**NCU08402 (Zinc-binding alcohol dehydrogenase), Neurospora crassa [Q7SC51]**

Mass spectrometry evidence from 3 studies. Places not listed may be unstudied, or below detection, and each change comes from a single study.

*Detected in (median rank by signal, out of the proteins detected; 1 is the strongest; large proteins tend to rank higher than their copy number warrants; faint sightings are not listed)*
• cultured cells: #640 of 3200 (2 studies, 440 to 830)
• conidia: #700 of 3600 (1 study)
• mycelium: #1700 of 3600 (1 study)